Ago2 (Protein argonaute-2), Mus musculus (entries 1 to 177 of 354)

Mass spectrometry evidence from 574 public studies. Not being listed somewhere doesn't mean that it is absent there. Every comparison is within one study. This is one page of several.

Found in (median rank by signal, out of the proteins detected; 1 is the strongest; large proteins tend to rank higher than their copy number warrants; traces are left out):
- activated CD4+ T cells: rank 430 of 4600 (2 studies, 420 to 430)
- reticulocytes: rank 290 of 2000 (1 study)
- NSC-34 cells: rank 580 of 6300 (1 study)
- lymph node T cells: rank 720 of 7000 (1 study)
- naive CD8+ T cells: rank 610 of 4700 (2 studies, 510 to 700)
- diaphragm: rank 720 of 6100 (1 study)
- spleen B cells: rank 760 of 5900 (2 studies, 730 to 780)
- lung fibroblasts: rank 840 of 7100 (1 study)
- Th2 cells: rank 860 of 7200 (2 studies, 830 to 890)
- neural retina: rank 800 of 6200 (2 studies, 520 to 1100)
- cortical astrocytes: rank 850 of 6500 (1 study)
- B cells: rank 860 of 6000 (3 studies, 610 to 1200)
- forearm bone: rank 880 of 6400 (1 study)
- ML-1 cells: rank 940 of 7000 (1 study)
- naive CD4+ T cells: rank 720 of 3800 (3 studies, 370 to 980)
- glomeruli: rank 1200 of 9700 (1 study)
- pelvis: rank 970 of 6100 (1 study)
- liver sinusoidal endothelial cells: rank 1000 of 6500 (1 study)
- CD4+ T cells: rank 1000 of 6600 (8 studies, middle half 880 to 1600)
- calvaria: rank 880 of 4600 (1 study)
- B16-F10 cells: rank 1100 of 7400 (1 study)
- superior mesenteric artery: rank 650 of 2400 (1 study)
- MH22a cells: rank 1000 of 6300 (1 study)
- embryo head: rank 1100 of 7400 (1 study)
- femur: rank 1100 of 6200 (1 study)
- subcutaneous adipose tissue: rank 1300 of 8700 (1 study)
- Th17 cells: rank 910 of 4600 (2 studies, 520 to 1300)
- N9 microglia: rank 1100 of 6300 (1 study)
- glomerular endothelial cells: rank 880 of 4000 (1 study)
- thoracic aorta: rank 1200 of 7900 (1 study)
- small intestine: rank 1100 of 6000 (2 studies, 640 to 1500)
- forebrain: rank 1200 of 7600 (1 study)
- visceral adipose tissue: rank 1300 of 8700 (1 study)
- mammary xenograft tumor (Homo sapiens with Mus musculus): rank 1300 of 8100 (1 study)
- nucleus pulposus: rank 940 of 4300 (1 study)
- mesangial cells: rank 850 of 3500 (1 study)
- colon (Mus musculus with Citrobacter rodentium): rank 1100 of 4700 (1 study)
- LLC cells: rank 1100 of 5500 (1 study)
- Paneth cells (Mus musculus with Salmonella enterica): rank 1000 of 4600 (1 study)
- activated B cells: rank 1400 of 7800 (2 studies, 730 to 2000)
- primary neurons: rank 1500 of 9200 (1 study)
- cecal submucosal edema: rank 720 of 2100 (1 study)
- Paneth cells: rank 1100 of 4600 (1 study)
- spinal cord macrophages: rank 1500 of 8400 (1 study)
- podocytes: rank 1200 of 5500 (2 studies, 1100 to 1200)
- B16 cells: rank 1200 of 5600 (1 study)
- anterior presomitic mesoderm: rank 1400 of 7500 (1 study)
- T cells: rank 1300 of 6100 (3 studies, 590 to 1900)
- large intestine: rank 1400 of 7300 (1 study)
- retina: rank 920 of 3100 (15 studies, middle half 540 to 1100)
- gastruloids: rank 1200 of 5000 (1 study)
- forebrain excitatory neurons: rank 1200 of 4700 (1 study)
- cytotoxic T cells: rank 1400 of 6600 (5 studies, 1300 to 1700)
- posterior presomitic mesoderm: rank 1500 of 7400 (1 study)
- retinal progenitor cells: rank 1200 of 4700 (1 study)
- somites: rank 1500 of 7500 (1 study)
- natural killer cells: rank 1200 of 4600 (2 studies, 660 to 1700)
- muscle stem cells: rank 1400 of 5900 (2 studies, 1200 to 1600)
- marginal zone B cells: rank 1300 of 4900 (1 study)
- splenic marginal zone B cells: rank 1300 of 4900 (1 study)
- IMG microglial cells: rank 1600 of 7700 (2 studies, 1200 to 2000)
- CD8+ T cells: rank 1500 of 6600 (13 studies, middle half 1200 to 2200)
- quadriceps muscle: rank 1000 of 3100 (3 studies, 990 to 1200)
- olfactory bulb: rank 1300 of 5200 (2 studies, 1300 to 1400)
- fibroblasts: rank 1500 of 6400 (2 studies, 1200 to 1800)
- activated splenocytes: rank 1300 of 5000 (1 study)
- thalamus: rank 1800 of 8800 (1 study)
- right atrium: rank 1400 of 5500 (2 studies, 1300 to 1500)
- pericytes: rank 1400 of 5000 (1 study)
- spleen: rank 1600 of 6600 (11 studies, middle half 1100 to 1800)
- lung tumor: rank 1400 of 5000 (2 studies, 890 to 1800)
- NCU10K cells: rank 1200 of 3600 (1 study)
- left atrium: rank 1400 of 5300 (2 studies, 1300 to 1500)
- stomach: rank 1700 of 7700 (3 studies, 1500 to 2500)
- spinal cord: rank 1500 of 5400 (2 studies, 560 to 2400)
- bone marrow pro/pre-B cells: rank 1300 of 4200 (1 study)
- triceps brachii muscle: rank 900 of 2000 (1 study)
- spinal cord stem cell cultures: rank 1400 of 4900 (1 study)
- peritoneal mast cells: rank 1400 of 4700 (1 study)
- cultured hippocampal neurons: rank 1400 of 4400 (1 study)
- lung neutrophils: rank 1300 of 4000 (2 studies, 1200 to 1400)
- right ventricle: rank 1500 of 4900 (3 studies, 1300 to 2100)
- MEF cells: rank 1500 of 5100 (1 study)
- preosteoclasts: rank 1600 of 5600 (1 study)
- AML cells: rank 1600 of 5600 (1 study)
- head: rank 1600 of 5800 (1 study)
- cardiomyocytes: rank 1600 of 5800 (2 studies, 1500 to 1700)
- pluripotent stem cells: rank 1800 of 7000 (1 study)
- skeletal muscle: rank 1300 of 3700 (12 studies, middle half 980 to 1700)
- cerebral microvessels: rank 1000 of 2300 (1 study)
- bone marrow: rank 1400 of 4400 (4 studies, 1100 to 2500)
- lung adenocarcinoma cells: rank 1600 of 5500 (1 study)
- Ba/F3 cells: rank 1600 of 5300 (2 studies, 690 to 2500)
- gastrocnemius muscle: rank 1300 of 3400 (5 studies, 830 to 1700)
- colon epithelial cells: rank 1700 of 5800 (4 studies, 1400 to 3100)
- forepaw: rank 1300 of 3500 (1 study)
- γδT17 cells: rank 1700 of 6100 (1 study)
- kidney medullary cells: rank 1400 of 4200 (1 study)
- blood progenitor cells: rank 2000 of 8300 (1 study)
- paw skin: rank 1900 of 6900 (2 studies)
- C2C12 cells: rank 1800 of 6100 (2 studies)
- muscle satellite cells: rank 1200 of 2700 (1 study)
- bEnd.3 cells: rank 1700 of 5300 (2 studies, 1400 to 2000)
- lung: rank 1800 of 6000 (16 studies, middle half 1500 to 2200)
- tenocytes: rank 1800 of 6200 (1 study)
- cortical neurons: rank 1800 of 5800 (6 studies, 670 to 2800)
- intestinal epithelial cells: rank 2000 of 7300 (1 study)
- alveolar type 2 cells: rank 1400 of 3700 (1 study)
- back skin: rank 1400 of 3600 (1 study)
- MutuDC cells: rank 1900 of 6400 (1 study)
- immortalized bone marrow-derived macrophages: rank 1700 of 5100 (3 studies, 1400 to 3100)
- AML12 cells: rank 1500 of 4100 (3 studies, 920 to 2300)
- synovial fluid cells: rank 1300 of 3100 (1 study)
- heart left ventricle: rank 1700 of 5000 (3 studies, 1200 to 2000)
- nucleus accumbens: rank 1800 of 5400 (1 study)
- aorta: rank 1500 of 4000 (4 studies, 1100 to 1800)
- distal colon: rank 1900 of 6000 (1 study)
- hepatoma cells: rank 2300 of 8600 (1 study)
- left ventricle: rank 1700 of 4900 (4 studies, 1300 to 2200)
- kidney glomerulus: rank 2300 of 8800 (1 study)
- tibialis anterior muscle: rank 1200 of 2500 (2 studies, 1000 to 1400)
- ileum: rank 1900 of 6100 (1 study)
- NIH-3T3 cells: rank 1800 of 5700 (5 studies, 1000 to 2800)
- T-cell blasts: rank 1600 of 4100 (1 study)
- dentate gyrus granule cell layer: rank 1500 of 3700 (1 study)
- aortic root: rank 1200 of 2400 (1 study)
- liver endothelial cells: rank 1600 of 4100 (1 study)
- embryonic fibroblasts: rank 1900 of 5900 (22 studies, middle half 1600 to 2300)
- thymus: rank 2200 of 7800 (3 studies, 730 to 2400)
- TtT/GF cells: rank 1100 of 2000 (1 study)
- colon epithelium (Mus musculus with Citrobacter rodentium): rank 2000 of 6300 (1 study)
- embryonic stem cells: rank 1800 of 5000 (25 studies, middle half 1400 to 2000)
- RAW264.7 cells: rank 1800 of 5300 (3 studies, 1400 to 3200)
- blastocyst: rank 1700 of 4400 (3 studies, 1500 to 2400)
- embryonic cerebral cortex: rank 2000 of 6200 (2 studies, 340 to 3700)
- gonadal adipose tissue: rank 2000 of 6400 (1 study)
- bone marrow neutrophils: rank 1600 of 4000 (3 studies, 1100 to 2300)
- cortical thymic epithelial cells: rank 1400 of 2900 (1 study)
- primary myoblasts: rank 1800 of 5000 (2 studies, 1800 to 1900)
- neocortex: rank 1900 of 5100 (1 study)
- soleus muscle: rank 1800 of 4600 (4 studies, 1600 to 2100)
- peritoneal exudate cells: rank 1800 of 4700 (1 study)
- inhibitory forebrain neurons: rank 1600 of 3800 (1 study)
- bone marrow monocytes: rank 1700 of 4100 (1 study)
- proximal colon: rank 2100 of 5900 (1 study)
- hepatocytes: rank 2200 of 6600 (3 studies, 2000 to 3300)
- preMegE bone marrow progenitors: rank 1700 of 4200 (1 study)
- cerebral cortex: rank 2000 of 5800 (10 studies, middle half 1500 to 2900)
- pancreatic islets: rank 2100 of 5900 (5 studies, 1500 to 2700)
- blood myeloid cells: rank 2100 of 6000 (1 study)
- bone marrow inflammatory monocytes: rank 2200 of 6700 (1 study)
- J774A.1 cells: rank 2100 of 5900 (1 study)
- skin fibroblasts: rank 2000 of 5400 (1 study)
- spleen T cells: rank 1600 of 3300 (1 study)
- adipose tissue: rank 2200 of 6500 (1 study)
- lineage-negative bone marrow cells: rank 1800 of 4000 (1 study)
- heart: rank 1900 of 4500 (21 studies, middle half 1500 to 2300)
- pre-B cells: rank 1600 of 3100 (1 study)
- preCFU-E bone marrow progenitors: rank 1900 of 4400 (1 study)
- CGR8 cells: rank 2200 of 6000 (1 study)
- midbrain: rank 2000 of 5100 (1 study)
- embryo: rank 2100 of 5400 (2 studies, 1200 to 3000)
- spinal cord neural stem cells: rank 2100 of 5400 (1 study)
- blood basophils: rank 1800 of 3700 (1 study)
- bone marrow-derived macrophages: rank 2300 of 6100 (9 studies, middle half 1900 to 2400)
- neuroblastoma tumor: rank 2700 of 8200 (2 studies, 1800 to 3500)
- muscle: rank 1700 of 3500 (2 studies, 1500 to 2000)
- cardiac outflow tract: rank 2300 of 6200 (1 study)
- cerebellum: rank 2200 of 5700 (8 studies, middle half 1700 to 2400)
- neural progenitor cells: rank 2000 of 4600 (2 studies, 1000 to 3000)
- glomerulus: rank 1900 of 4200 (3 studies, 1400 to 3000)
- colon: rank 1900 of 3900 (9 studies, middle half 1800 to 2000)
- fetal liver HSPCs: rank 1800 of 3800 (1 study)
- prefrontal cortex: rank 2200 of 5600 (4 studies, 1500 to 2800)
- kidney: rank 2300 of 5800 (18 studies, middle half 2100 to 2900)
- jejunum: rank 2200 of 5400 (3 studies, 2200 to 2300)
- hypothalamus: rank 2400 of 6300 (5 studies, 2100 to 2700)